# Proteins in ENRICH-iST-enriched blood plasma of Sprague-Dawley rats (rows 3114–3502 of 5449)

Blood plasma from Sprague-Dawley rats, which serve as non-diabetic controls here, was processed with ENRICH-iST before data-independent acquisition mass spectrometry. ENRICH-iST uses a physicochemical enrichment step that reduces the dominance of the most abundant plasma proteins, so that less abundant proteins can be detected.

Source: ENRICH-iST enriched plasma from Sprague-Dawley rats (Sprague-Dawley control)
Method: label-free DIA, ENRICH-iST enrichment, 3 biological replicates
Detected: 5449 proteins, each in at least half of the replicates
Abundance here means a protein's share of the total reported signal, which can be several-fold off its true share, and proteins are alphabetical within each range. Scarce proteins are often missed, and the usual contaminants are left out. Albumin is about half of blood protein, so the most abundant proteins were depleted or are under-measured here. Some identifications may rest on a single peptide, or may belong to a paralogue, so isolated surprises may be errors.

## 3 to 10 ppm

| Symbol | Protein id | Protein |
| --- | --- | --- |
| Abcb7 | Q704E8 | Iron-sulfur clusters transporter ABCB7, mitochondrial |
| Abcc5 | Q9QYM0 | ATP-binding cassette sub-family C member 5 |
| Abcf2 | A0A0G2K762 | ATP binding cassette subfamily F member 2 |
| Abhd17a | Q5XIJ5 | Alpha/beta hydrolase domain-containing protein 17A |
| Abhd17b | Q6AY17 | Alpha/beta hydrolase domain-containing protein 17B |
| Abi2 | A0A8I5ZLD3 | Abl-interactor 2 |
| Abraxas2 | D4A415 | Abraxas 2, BRISC complex subunit |
| Acap2 | Q5FVC7 | Arf-GAP with coiled-coil, ANK repeat and PH domain-containing protein 2 |
| Acox1 | P07872 | Peroxisomal acyl-coenzyme A oxidase 1 |
| Acsf3 | D3ZUX7 | Acyl-CoA synthetase family member 3 |
| Actl6a | Q4KM87 | Actin-like 6A |
| Adam19 | D3ZPM7 | ADAM metallopeptidase domain 19 |
| Adamdec1 | D3ZW34 | ADAM-like, decysin 1 |
| Adamts5 | G3V673 | ADAM metallopeptidase with thrombospondin type 1 motif, 5 |
| Adpgk | G3V784 | ADP-dependent glucokinase |
| Adrm1 | Q9JMB5 | Proteasomal ubiquitin receptor ADRM1 |
| Adsl | A0A8I5ZTN5 | Adenylosuccinate lyase |
| Agfg2 | A0A0G2K7G2 | ArfGAP with FG repeats 2 |
| Agpat1 | F7EQT9 | 1-acyl-sn-glycerol-3-phosphate acyltransferase |
| Agpat4 | Q924S1 | 1-acyl-sn-glycerol-3-phosphate acyltransferase delta |
| Agrn | P25304 | Agrin |
| Ak1 | P39069 | Adenylate kinase isoenzyme 1 |
| Akr1d1 | P31210 | Aldo-keto reductase family 1 member D1 |
| Akt3 | Q63484 | RAC-gamma serine/threonine-protein kinase |
| Aldh8a1 | D3ZXY4 | Aldehyde dehydrogenase 8 family, member A1 |
| Amd1 | P17708 | S-adenosylmethionine decarboxylase proenzyme |
| Amdhd2 | Q5BJY6 | N-acetylglucosamine-6-phosphate deacetylase |
| Ankrd13a | A0A8I5ZL63 | Ankyrin repeat domain 13a |
| Ankrd27 | A0A0G2K7U7 | Ankyrin repeat domain 27 |
| Ankrd28 | A0A8I5ZRD0 | Ankyrin repeat domain 28 |
| Ankrd33 | M0R7C6 | Ankyrin repeat domain 33 |
| Antxr1 | Q0PMD2 | Anthrax toxin receptor 1 |
| Anxa2 | Q07936 | Annexin A2 |
| Ap1ar | F1M9P0 | Adaptor-related protein complex 1 associated regulatory protein |
| Apeh | P13676 | Acylamino-acid-releasing enzyme |
| Aph1b | A0A8J8XJD4 | Gamma-secretase subunit APH-1 |
| Arg1 | P07824 | Arginase-1 |
| Arih1 | D3ZXL1 | RBR-type E3 ubiquitin transferase |
| Arl15 | F1M6C4 | ADP-ribosylation factor like GTPase 15 |
| Arl2 | O08697 | ADP-ribosylation factor-like protein 2 |
| Armc1 | B0BN83 | Armadillo repeat-containing protein 1 |
| Arpin | D4A1B2 | Arpin |
| Arsa | Q32KK2 | Arylsulfatase A |
| Atg16l1 | D3ZFK6 | Autophagy related 16-like 1 |
| Atp1b1 | P07340 | Sodium/potassium-transporting ATPase subunit beta-1 |
| Atp6v1g1 | A0A8I6B3N3 | V-type proton ATPase subunit G |
| Bag3 | Q5U2U8 | BAG cochaperone 3 |
| Bak1 | F7EQF3 | BCL2-antagonist/killer 1 |
| Bicd2 | Q496Z1 | BICD cargo adaptor 2 |
| Braf | A0A8I6ATH0 | non-specific serine/threonine protein kinase |
| Brcc3 | B2RYM5 | Lys-63-specific deubiquitinase BRCC36 |
| C1galt1 | Q9JJ05 | Glycoprotein-N-acetylgalactosamine 3-beta-galactosyltransferase 1 |
| C1galt1c1 | Q499P3 | C1GALT1-specific chaperone 1 |
| Card9 | Q9EPY0 | Caspase recruitment domain-containing protein 9 |
| Casp7 | A0A8I5ZQU7 | Caspase 7 |
| Casp8 | Q9JHX4 | Caspase-8 |
| Cav1 | P41350 | Caveolin-1 |
| Ccdc22 | P86182 | Coiled-coil domain-containing protein 22 |
| Ccdc88a | A0A8I6A5W7 | Coiled coil domain containing 88A |
| Ccl5 | P50231 | C-C motif chemokine 5 |
| Ccm2 | A0A8I5ZT10 | CCM2 scaffold protein |
| Cd276 | Q7TPB4 | CD276 antigen |
| Cd63 | P28648 | CD63 antigen |
| Cd74 | P10247 | H-2 class II histocompatibility antigen gamma chain |
| Cdc42ep4 | B1WC33 | CDC42 effector protein 4 |
| Ces2e | G3V7J5 | Pyrethroid hydrolase Ces2e |
| Chmp2b | F1M8B7 | Charged multivesicular body protein 2B |
| Ciao3 | Q5BK18 | Cytosolic iron-sulfur assembly component 3 |
| Ciapin1 | Q5XID1 | Anamorsin |
| Cnot1 | G3V7M0 | CCR4-NOT transcription complex, subunit 1 |
| Cnot3 | D3ZUV9 | CCR4-NOT transcription complex, subunit 3 |
| Cog1 | A0A8I6AFV4 | Conserved oligomeric Golgi complex subunit 1 |
| Cog4 | D3ZZM3 | Conserved oligomeric Golgi complex subunit 4 |
| Cog5 | A0A0G2K9P5 | Conserved oligomeric Golgi complex subunit 5 |
| Col5a2 | F1LQ00 | Collagen type V alpha 2 chain |
| Col6a5 | A0A0G2JTX7 | Collagen type VI alpha 5 chain |
| Commd10 | Q68FS9 | COMM domain containing 10 |
| Commd6 | D4A8E7 | COMM domain containing 6 |
| Copg1 | Q4AEF8 | Coatomer subunit gamma-1 |
| Cops2 | P61203 | COP9 signalosome complex subunit 2 |
| Cops5 | F7EUU4 | COP9 signalosome subunit 5 |
| Coq9 | Q68FT1 | Ubiquinone biosynthesis protein COQ9, mitochondrial |
| Cpd | Q9JHW1 | Carboxypeptidase D |
| Cps1 | P07756 | Carbamoyl-phosphate synthase [ammonia], mitochondrial |
| Creb3l3 | Q5FVM5 | Cyclic AMP-responsive element-binding protein 3-like protein 3 |
| Crlf2 | Q8R4S8 | Cytokine receptor-like factor 2 |
| Crtc3 | F1LVL6 | CREB regulated transcription coactivator 3 |
| Csf2ra | A0A0G2KAL6 | Colony stimulating factor 2 receptor subunit alpha |
| Csnk1d | Q06486 | Casein kinase I isoform delta |
| Csnk2a2 | F7FH41 | Casein kinase 2 alpha 2 |
| Csnk2b | P67874 | Casein kinase II subunit beta |
| Cstf2t | A0A8I5ZW25 | Cleavage stimulation factor subunit 2, tau variant |
| Ctbp2 | Q9EQH5 | C-terminal-binding protein 2 |
| Cux1 | P53565 | Homeobox protein cut-like 1 |
| Cyfip2 | A0A0G2JT63 | Cytoplasmic FMR1-interacting protein |
| D2hgdh | P84850 | D-2-hydroxyglutarate dehydrogenase, mitochondrial |
| Dapk1 | F1LNN8 | non-specific serine/threonine protein kinase |
| Dcaf7 | B2RZ68 | DDB1 and CUL4 associated factor 7 |
| Def6 | D3ZCK4 | DEF6 guanine nucleotide exchange factor |
| Dennd6a | D4A544 | DENN domain containing 6A |
| Derl2 | A0A8I6AMH0 | Derlin |
| Dhodh | Q63707 | Dihydroorotate dehydrogenase (quinone), mitochondrial |
| Dipk1a | B2RYE8 | Divergent protein kinase domain 1A |
| Dnajc10 | Q498R3 | DnaJ homolog subfamily C member 10 |
| Dnajc16 | Q5FVM7 | DnaJ homolog subfamily C member 16 |
| Dock5 | A0A8I5ZK89 | Dedicator of cytokinesis 5 |
| Drg1 | A0A8J8YRV3 | Developmentally regulated GTP binding protein 1 |
| Dsp | F1LMV6 | Desmoplakin |
| Dusp3 | A0A8I6AF61 | Dual specificity protein phosphatase |
| Ecrg4 | D4A540 | Augurin |
| Edem3 | D4AB70 | alpha-1,2-Mannosidase |
| Eefsec | A0A8I6AN39 | Eukaryotic elongation factor, selenocysteine-tRNA-specific |
| Efcab8 | A0A8I6AS75 | EF-hand calcium binding domain 8 |
| Efnb1 | P52796 | Ephrin-B1 |
| Ehhadh | P07896 | Peroxisomal bifunctional enzyme |
| Eif2d | Q5PPG7 | Eukaryotic translation initiation factor 2D |
| Eif4g3 | A0A8I6AMY8 | Eukaryotic translation initiation factor 4 gamma, 3 |
| Emb | O88775 | Embigin |
| Eml3 | D4A4R1 | EMAP like 3 |
| ENSRNOG00000064061 | A0A8I6ABH0 | Ig-like domain-containing protein |
| ENSRNOG00000065195 | A0A8I6AAE1 | AHNAK nucleoprotein |
| ENSRNOG00000070662 | A0A8I5ZSR7 | Ig-like domain-containing protein |
| ENSRNOG00000070891 | A0A8I6A9Q7 | Ig-like domain-containing protein |
| Epb41l2 | A0A0G2K162 | Erythrocyte membrane protein band 4.1-like 2 |
| Epb41l3 | Q9JMB3 | Erythrocyte membrane protein band 4.1-like 3 |
| Epg5 | A0A0G2JZ84 | Ectopic P-granules autophagy protein 5 homolog |
| Evi2a | Q5HZW9 | Ecotropic viral integration site 2A |
| Fdxr | P56522 | NADPH:adrenodoxin oxidoreductase, mitochondrial |
| Fhit | Q9JIX3 | Bis(5'-adenosyl)-triphosphatase |
| Filip1 | Q8K4T4 | Filamin-A-interacting protein 1 |
| Fndc1 | Q2Q0I9 | Fibronectin type III domain-containing protein 1 |
| Focad | F1LU27 | Focadhesin |
| Fzd8 | Q498S8 | Frizzled-8 |
| Galnt10 | Q925R7 | Polypeptide N-acetylgalactosaminyltransferase 10 |
| Galnt18 | A0A8J8XFR5 | Polypeptide N-acetylgalactosaminyltransferase |
| Gapdhs | Q9ESV6 | Glyceraldehyde-3-phosphate dehydrogenase, testis-specific |
| Gas6 | Q63772 | Growth arrest-specific protein 6 |
| Gigyf2 | A0A8I5ZS67 | GRB10 interacting GYF protein 2 |
| Glmp | Q68FV6 | Glycosylated lysosomal membrane protein |
| GLTP | B0BNM9 | Glycolipid transfer protein |
| Gng14 | D3ZVY9 | Guanine nucleotide-binding protein subunit gamma |
| Gorasp1 | O35254 | Golgi reassembly-stacking protein 1 |
| Gosr1 | Q62931 | Golgi SNAP receptor complex member 1 |
| Gpd1 | O35077 | Glycerol-3-phosphate dehydrogenase [NAD(+)], cytoplasmic |
| Gpr37 | Q9QYC6 | Prosaposin receptor GPR37 |
| Grk5 | Q62833 | G protein-coupled receptor kinase 5 |
| Gss | P46413 | Glutathione synthetase |
| Gsta1 | P00502 | Glutathione S-transferase alpha-1 |
| Hamp | Q99MH3 | Hepcidin |
| Haus6 | A0A0G2K4Y6 | Family with sequence similarity 29, member A |
| Hcfc1 | D3ZN95 | Host cell factor 1 |
| Hddc2 | D3ZKT8 | 5'-deoxynucleotidase HDDC2 |
| Hdhd5 | A0A8I6A520 | Haloacid dehalogenase like hydrolase domain containing 5 |
| Heatr5a | A0A8I6AF96 | HEAT repeat containing 5A |
| Hnrnpa3 | Q6URK4 | Heterogeneous nuclear ribonucleoprotein A3 |
| Hnrnph1 | Q8VHV7 | Heterogeneous nuclear ribonucleoprotein H |
| Hsdl2 | Q4V8F9 | Hydroxysteroid dehydrogenase-like protein 2 |
| Hspa13 | O35162 | Heat shock 70 kDa protein 13 |
| Huwe1 | P51593 | E3 ubiquitin-protein ligase HUWE1 |
| Hyal1 | Q76HN1 | Hyaluronidase-1 |
| Hycc2 | A0A8I6A5B0 | Family with sequence similarity 126, member B |
| Idh1 | P41562 | Isocitrate dehydrogenase [NADP] cytoplasmic |
| Idi1 | O35760 | Isopentenyl-diphosphate Delta-isomerase 1 |
| Ifnar2 | M0R8H7 | Interferon alpha and beta receptor subunit 2 |
| Igtp | A0A8I5ZSB0 | Interferon gamma induced GTPase |
| Il18bp | F7F5P4 | Interleukin 18 binding protein |
| Il1r2 | P43303 | Interleukin-1 receptor type 2 |
| Impdh1 | D3ZLZ7 | Inosine-5'-monophosphate dehydrogenase 1 |
| Insr | P15127 | Insulin receptor |
| Isyna1 | Q6AYK3 | Inositol-3-phosphate synthase 1 |
| Itga5 | A0A8I5YCC9 | Integrin subunit alpha 5 |
| Jam3 | Q68FQ2 | Junctional adhesion molecule C |
| Kctd10 | Q7TPL3 | BTB/POZ domain-containing adapter for CUL3-mediated RhoA degradation protein 3 |
| Kif1b | O88658 | Kinesin-like protein KIF1B |
| Kif21a | D3ZCG2 | Kinesin family member 21A |
| Kif9 | A0A0G2K9Y3 | StAR-related lipid transfer domain containing 9 |
| Klk14 | F1M091 | Kallikrein m |
| Kpna6 | A0A0G2JZS1 | Importin subunit alpha |
| Lamb2 | P15800 | Laminin subunit beta-2 |
| Lamc1 | F1MAA7 | Laminin subunit gamma 1 |
| Lclat1 | D3ZFF4 | Lysocardiolipin acyltransferase 1 |
| Lefty2 | Q5UCE3 | Left-right determination factor |
| Lilrb3l | A0A0G2KBC9 | Leukocyte immunoglobulin-like receptor subfamily B member 3-like |
| Lims2 | A0A0G2KAE1 | LIM and senescent cell antigen-like-containing domain protein |
| Lipa | Q64194 | Lysosomal acid lipase/cholesteryl ester hydrolase |
| Lman2l | A0A8I6G604 | Lectin, mannose-binding 2-like |
| Lmbrd1 | Q6AZ61 | Lysosomal cobalamin transport escort protein LMBD1 |
| Loxl3 | D3ZP82 | Lysyl oxidase homolog |
| Lrrc1 | G3V6R4 | Leucine rich repeat containing 1 |
| Lrrc8a | Q4V8I7 | Volume-regulated anion channel subunit LRRC8A |
| Lrrn4 | F1LTX4 | Leucine rich repeat neuronal 4 |
| Lsm12 | A0A8I6GM11 | LSM12 homolog |
| Lxn | Q64361 | Latexin |
| Lysmd1 | Q5HZA4 | LysM and putative peptidoglycan-binding domain-containing protein 1 |
| Mad2l1bp | Q5I0J2 | MAD2L1 binding protein |
| Maip1 | Q6AY04 | m-AAA protease-interacting protein 1, mitochondrial |
| Man1b1 | B2GUY0 | Endoplasmic reticulum mannosyl-oligosaccharide 1,2-alpha-mannosidase |
| Man2c1 | P21139 | Alpha-mannosidase 2C1 |
| Map1lc3a | Q6XVN8 | Microtubule-associated protein 1 light chain 3 alpha |
| Map1lc3b | Q62625 | Microtubule-associated protein 1 light chain 3 beta |
| Map2k5 | Q62862 | Dual specificity mitogen-activated protein kinase kinase 5 |
| Map7 | A0A8I6GKH8 | Microtubule-associated protein 7 |
| Marchf8 | A0A0U1RS36 | Membrane associated ring-CH-type finger 8 |
| Mark3 | Q8VHF0 | MAP/microtubule affinity-regulating kinase 3 |
| Mboat7 | G3V7N6 | Membrane bound O-acyltransferase domain containing 7-like 1 |
| Metap1 | D3ZE72 | Methionine aminopeptidase |
| Mettl13 | A0A8I5ZV13 | EEF1A lysine and N-terminal methyltransferase |
| Mettl27 | A0A8I6AP98 | Methyltransferase like 27 |
| Mfsd10 | D3ZD83 | Major facilitator superfamily domain containing 10 |
| Mindy2 | D3ZWA1 | Ubiquitin carboxyl-terminal hydrolase |
| Mmp28 | A1EC81 | Matrix metallopeptidase 28 |
| Mon2 | D3ZKH2 | Protein MON2 homolog |
| Morc4 | A0A096MK24 | Microrchidia 4 |
| Mpdz | O55164 | Multiple PDZ domain protein |
| Mphosph9 | A0A8I6A131 | M-phase phosphoprotein 9 |
| Mpo | A0A0G2K1A2 | Myeloperoxidase |
| Mprip | Q9ERE6 | Myosin phosphatase Rho-interacting protein |
| Mrpl41 | Q5BJX1 | Large ribosomal subunit protein mL41 |
| Mrps22 | Q0D2L2 | Mitochondrial ribosomal protein S22 |
| Mrps23 | D3ZIN7 | Mitochondrial ribosomal protein S23 |
| Mrps27 | D4A3E8 | Mitochondrial ribosomal protein S27 |
| Mrps28 | A0A8I6AH21 | Mitochondrial ribosomal protein S28 |
| Mrtfb | A0A8I6A7A3 | Myocardin related transcription factor B |
| Mt-cyb | P00159 | Cytochrome b |
| Mt-nd4 | P05508 | NADH-ubiquinone oxidoreductase chain 4 |
| Mt-nd5 | P11661 | NADH-ubiquinone oxidoreductase chain 5 |
| Mtarc2 | O88994 | Mitochondrial amidoxime reducing component 2 |
| Mtmr1 | A0A8I5Y1D5 | Phosphatidylinositol-3,5-bisphosphate 3-phosphatase |
| Mtmr14 | D3ZMA2 | Myotubularin related protein 14 |
| Mtmr3 | Q5PQT2 | Phosphatidylinositol-3,5-bisphosphate 3-phosphatase MTMR3 |
| Mtrr | Q498R1 | Methionine synthase reductase |
| Mtx1 | A0A0G2JU49 | Metaxin 1 |
| Mzt1 | A0A8I5ZZ71 | Mitotic spindle organizing protein 1 |
| Nadk2 | Q1HCL7 | NAD kinase 2, mitochondrial |
| Naxd | D4AAT7 | ATP-dependent (S)-NAD(P)H-hydrate dehydratase |
| Nbas | F1M0U5 | NBAS subunit of NRZ tethering complex |
| Nek7 | D3ZBE5 | Serine/threonine-protein kinase Nek7 |
| Neu1 | Q99PW3 | Sialidase-1 |
| Ngfg | P00758 | Kallikrein-1 |
| Niban1 | Q9ESN0 | Protein Niban 1 |
| Nln | P42676 | Neurolysin, mitochondrial |
| Nlrp4 | D3ZP31 | NLR family, pyrin domain containing 4 |
| Nod1 | D4ADT7 | Nucleotide-binding oligomerization domain containing 1 |
| Nrbp1 | A0A8I6GAD6 | Nuclear receptor binding protein 1 |
| Odr4 | A0A8I6AVP7 | Protein odr-4 homolog |
| Ogt | P56558 | UDP-N-acetylglucosamine--peptide N-acetylglucosaminyltransferase 110 kDa subunit |
| Olfml1 | Q66H86 | Olfactomedin-like protein 1 |
| Osbpl11 | B5DF74 | Oxysterol-binding protein |
| Osbpl5 | A0A8I5ZU98 | Oxysterol-binding protein |
| Osbpl9 | F1LRE5 | Oxysterol-binding protein |
| Otc | P00481 | Ornithine transcarbamylase, mitochondrial |
| Pak1 | P35465 | Serine/threonine-protein kinase PAK 1 |
| Pc | P52873 | Pyruvate carboxylase, mitochondrial |
| Pccb | P07633 | Propionyl-CoA carboxylase beta chain, mitochondrial |
| Pcsk1 | P28840 | Neuroendocrine convertase 1 |
| Pdp1 | O88483 | [Pyruvate dehydrogenase [acetyl-transferring]]-phosphatase 1, mitochondrial |
| Pdzd8 | D3ZXY2 | PDZ domain containing 8 |
| Pecr | Q9WVK3 | Peroxisomal trans-2-enoyl-CoA reductase |
| Pgap4 | Q5EB73 | GPI-N-acetylgalactosamine transferase PGAP4 |
| Pgm2 | F7FLB2 | phosphoglucomutase (alpha-D-glucose-1,6-bisphosphate-dependent) |
| Pgp | D3ZDK7 | Glycerol-3-phosphate phosphatase |
| Pik3cb | Q9Z1L0 | Phosphatidylinositol 4,5-bisphosphate 3-kinase catalytic subunit beta isoform |
| Pik3r4 | P0C0R5 | Phosphoinositide 3-kinase regulatory subunit 4 |
| Pitpnc1 | A0A8I6A182 | Phosphatidylinositol transfer protein, cytoplasmic 1 |
| Pkn1 | Q63433 | Serine/threonine-protein kinase N1 |
| Plekha7 | A0A8I5ZXL6 | Pleckstrin homology domain containing A7 |
| Pmm1 | Q5RK25 | Phosphomannomutase |
| Polr1c | Q5RJK9 | DNA-directed RNA polymerases I and III subunit RPAC1 |
| Pomgnt1 | Q5XIN7 | Protein O-linked-mannose beta-1,2-N-acetylglucosaminyltransferase 1 |
| Ppm1a | P20650 | Protein phosphatase 1A |
| Ppp1r21 | F1LYZ8 | Protein phosphatase 1 regulatory subunit 21 |
| Ppp2r5a | D3ZDI7 | Serine/threonine-protein phosphatase 2A 56 kDa regulatory subunit |
| Ppp4r1 | Q8VI02 | Serine/threonine-protein phosphatase 4 regulatory subunit 1 |
| Preb | Q9WTV0 | Guanine nucleotide-exchange factor SEC12 |
| Prkag1 | P80385 | 5'-AMP-activated protein kinase subunit gamma-1 |
| Prnp | P13852 | Major prion protein |
| Ptar1 | D3ZWG9 | Protein prenyltransferase alpha subunit repeat containing 1 |
| Pter | Q63530 | N-acetyltaurine hydrolase |
| Ptk7 | A0A8I6ALM9 | Protein tyrosine kinase 7 |
| Ptprd | A0A8I6A1V1 | protein-tyrosine-phosphatase |
| Ptprg | F1LP13 | protein-tyrosine-phosphatase |
| Ptprs | Q64605 | Receptor-type tyrosine-protein phosphatase S |
| R3hdm1 | F1LNT3 | R3H domain containing 1 |
| Rab12 | P35284 | Ras-related protein Rab-12 |
| Rab34 | Q5U1Y1 | Ras-related protein Rab-34 |
| Rab43 | Q53B90 | Ras-related protein Rab-43 |
| Rabl6 | D3ZKQ4 | RAB, member RAS oncogene family-like 6 |
| Rangap1 | A0A8I6AMS6 | RAN GTPase activating protein 1 |
| Rcn2 | Q62703 | Reticulocalbin-2 |
| Rdh11 | Q6TUD3 | NADP-retinol dehydrogenase |
| Rgma | A0A8I6ACJ0 | Repulsive guidance molecule BMP co-receptor a |
| Rhbdd1 | Q4V8F3 | Rhomboid-related protein 4 |
| Riok3 | A0A8I5ZZZ6 | Serine/threonine-protein kinase RIO3 |
| Ripk3 | Q9Z2P5 | Receptor-interacting serine/threonine-protein kinase 3 |
| Rpa3 | D4A845 | Replication protein A3 |
| Rpl17 | P24049 | Large ribosomal subunit protein uL22 |
| Rpl19 | P84100 | Large ribosomal subunit protein eL19 |
| Rpl34 | P11250 | Large ribosomal subunit protein eL34 |
| Rpl5 | P09895 | Large ribosomal subunit protein uL18 |
| Rpl7 | P05426 | Large ribosomal subunit protein uL30 |
| Rps13 | P62278 | Small ribosomal subunit protein uS15 |
| Rps15a | P62246 | Small ribosomal subunit protein uS8 |
| Rps16 | P62250 | Small ribosomal subunit protein uS9 |
| Rps18 | P62271 | Small ribosomal subunit protein uS13 |
| Rps20 | P60868 | Small ribosomal subunit protein uS10 |
| Rps5 | P24050 | Small ribosomal subunit protein uS7 |
| Rps6kb2 | D4AE24 | Ribosomal protein S6 kinase |
| Rps7 | P62083 | Small ribosomal subunit protein eS7 |
| Rufy3 | Q5FVJ0 | Protein RUFY3 |
| Rusf1 | Q499P8 | RUS family member 1 |
| Sec23ip | G3V8Q8 | SEC23 interacting protein |
| Sec24a | D3ZZA8 | SEC24 homolog A, COPII coat complex component |
| Sec63 | A0A0G2JUJ9 | SEC63 homolog, protein translocation regulator |
| Selenoo | A0A0G2K1N9 | Selenoprotein O |
| Sema4b | F1LSV0 | Semaphorin 4B |
| Serinc5 | Q63175 | Serine incorporator 5 |
| Serpinb7 | G3V6B5 | Serpin family B member 7 |
| Sftpd | P35248 | Pulmonary surfactant-associated protein D |
| Shank3 | Q9JLU4 | SH3 and multiple ankyrin repeat domains protein 3 |
| Shc1 | Q5M824 | SHC-transforming protein 1 |
| Sigirr | Q4V892 | Single Ig IL-1-related receptor |
| Sik3 | M0RD40 | non-specific serine/threonine protein kinase |
| Slc25a10 | O89035 | Mitochondrial dicarboxylate carrier |
| Slc25a46 | Q5EB62 | Mitochondrial outer membrane protein SLC25A46 |
| Slc28a2 | Q62773 | Sodium/nucleoside cotransporter 2 |
| Slc33a1 | Q6AYY8 | Acetyl-coenzyme A transporter 1 |
| Smg5 | E9PU03 | Nonsense-mediated mRNA decay factor |
| Snx14 | A0A8I5YBU7 | Sorting nexin 14 |
| Snx6 | A0A8I5ZS69 | Sorting nexin |
| Sord | P27867 | Sorbitol dehydrogenase |
| Spart | E9PT90 | Spartin |
| Spint1 | Q4V8Q2 | Serine peptidase inhibitor, Kunitz type 1 |
| Sppl2a | A0A0G2JYA3 | Signal peptide peptidase-like 2A |
| Srp9 | D4A511 | Signal recognition particle 9 kDa protein |
| St8sia1 | G3V7T2 | ST8 alpha-N-acetyl-neuraminide alpha-2,8-sialyltransferase 1 |
| Stat6 | A0A0G2K2M3 | Signal transducer and activator of transcription |
| Stk25 | Q6V9V9 | Serine/threonine kinase 25 |
| Stk38l | A4GW50 | Serine/threonine kinase 38 like |
| Strn4 | F1M6V8 | Striatin 4 |
| Sts | P15589 | Steryl-sulfatase |
| Stx5 | Q08851 | Syntaxin-5 |
| Sub1 | Q63396 | Activated RNA polymerase II transcriptional coactivator p15 |
| Sumf1 | D4A7I8 | Sulfatase modifying factor 1 |
| Svbp | Q4KLG3 | Small vasohibin-binding protein |
| Tab2 | Q5U303 | TGF-beta-activated kinase 1 and MAP3K7-binding protein 2 |
| Taok1 | O88664 | Serine/threonine-protein kinase TAO1 |
| Tbc1d14 | Q5CD77 | TBC1 domain family member 14 |
| Tbce | Q5FVQ9 | Tubulin-specific chaperone E |
| Tbrg4 | Q5M9G9 | FAST kinase domain-containing protein 4 |
| Tbxa2r | P34978 | Thromboxane A2 receptor |
| Tln2 | A0A8I5Y6H9 | Talin 2 |
| Tmem160 | D3ZZU4 | Transmembrane protein 160 |
| Tmem167a | D3ZKR8 | Protein kish |
| Tmem181 | A0A8I6GD86 | Transmembrane protein 181 |
| Tmem19 | Q6P726 | Transmembrane protein 19 |
| Tmem41b | Q5FVN2 | Transmembrane protein 41B |
| Tmx2 | Q5XIK2 | Thioredoxin-related transmembrane protein 2 |
| Tnn | A0A8I5XVA3 | Tenascin N |
| Tnpo1 | F1LQP9 | Transportin 1 |
| Tns3 | A0A8I6A502 | Tensin 3 |
| Tomm5 | A0A1B0GWY3 | Translocase of outer mitochondrial membrane 5 |
| Tor1a | Q68G38 | Torsin-1A |
| Trappc6a | D4A3S0 | Trafficking protein particle complex subunit 6A |
| Trim25 | D4A9N5 | Tripartite motif-containing 25 |
| Tstd3 | G3V8W9 | Thiosulfate sulfurtransferase like domain containing 3 |
| Ttc1 | Q66H09 | Tetratricopeptide repeat domain 1 |
| Ttll12 | D4A1Q9 | Tubulin tyrosine ligase like 12 |
| Tubgcp2 | B2RYP8 | Gamma-tubulin complex component |
| Txndc12 | Q498E0 | Thioredoxin domain-containing protein 12 |
| Tyro3 | P55146 | Tyrosine-protein kinase receptor TYRO3 |
| Ubap1 | Q5XIS7 | Ubiquitin-associated protein 1 |
| Ube2z | Q3B7D1 | Ubiquitin-conjugating enzyme E2 Z |
| Ube3c | D3ZHB7 | HECT-type E3 ubiquitin transferase |
| Ublcp1 | Q5FWT7 | Ubiquitin-like domain-containing CTD phosphatase 1 |
| Ubp1 | A0A8I6GFC7 | Upstream binding protein 1 |
| Ubqln4 | D4A3P1 | Ubiquilin 4 |
| Uqcrh | Q5M9I5 | Cytochrome b-c1 complex subunit 6, mitochondrial |
| Use1 | A0A8I6A1D9 | Vesicle transport protein USE1 |
| Vash1 | D4AE85 | Vasohibin 1 |
| Vkorc1l1 | Q6TEK3 | Vitamin K epoxide reductase complex subunit 1-like protein 1 |
| Vps37c | B5DFF4 | VPS37C subunit of ESCRT-I |
| Wasl | O08816 | Actin nucleation-promoting factor WASL |
| Wdfy1 | A0A0G2K3L8 | WD repeat and FYVE domain containing 1 |
| Wdfy4 | D4A748 | WDFY family member 4 |
| Wdr48 | A0A8I6AA52 | WD repeat-containing protein 48 |
| Wdr91 | B2RYI0 | WD repeat-containing protein 91 |
| Xylt2 | Q9EPI0 | Xylosyltransferase 2 |
| Ythdc2 | A0A8I5ZKH1 | RNA helicase |
| Zw10 | Q4V8C2 | Centromere/kinetochore protein zw10 homolog |